Amidohydrolase-related domain-containing protein (CTHT_0019320) in Chaetomium thermophilum [G0S318]

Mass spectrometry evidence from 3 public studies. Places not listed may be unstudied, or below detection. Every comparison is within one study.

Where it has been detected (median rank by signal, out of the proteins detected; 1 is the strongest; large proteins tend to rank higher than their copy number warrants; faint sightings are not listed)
cultured cells: #160 of 5000 (1 study)
mycelium: #260 of 3700 (1 study)

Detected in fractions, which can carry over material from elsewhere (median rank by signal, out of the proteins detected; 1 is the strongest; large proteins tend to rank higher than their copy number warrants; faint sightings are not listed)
cultured cells, high-molecular-weight SEC fractions: #540 of 3000 (1 study)